## Ankar (Ankyrin and armadillo repeat-containing protein), Mus musculus

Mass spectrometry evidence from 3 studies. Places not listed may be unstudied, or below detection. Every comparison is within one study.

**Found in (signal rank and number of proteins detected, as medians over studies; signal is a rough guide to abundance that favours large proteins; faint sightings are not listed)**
round spermatids | rank 4100 of 7000 (1 study)
testis | rank 5600 of 8400 (1 study)

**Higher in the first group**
AML1-ETO-driven vs MLL-AF9-driven leukemia — leukemia stem cell-enriched GFP+Kit+ bone marrow cells from mice transplanted with LSK cells transduced with an oncogene — 1.7x (n=4)

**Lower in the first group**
round spermatids vs late diplotene spermatocytes — sorted male germ cells from mouse testis — 1.9x (n=3)